**A0A0G2K2F6, Uncharacterized protein, Rattus norvegicus**

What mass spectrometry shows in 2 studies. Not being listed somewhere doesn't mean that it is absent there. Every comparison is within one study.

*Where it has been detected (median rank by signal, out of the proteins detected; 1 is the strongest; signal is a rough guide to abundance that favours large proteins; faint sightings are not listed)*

• Sertoli cells — no. 470 of 4400 (1 study)
• spermatocytes — no. 730 of 4300 (1 study)
• spermatids — no. 740 of 4200 (1 study)

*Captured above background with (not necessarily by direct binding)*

• RNA-interactome-capture pull-downs from cultured neonatal rat cardiomyocytes; UV crosslinked vs non-crosslinked, phenylephrine-treated cells: 3.8-fold (n=2)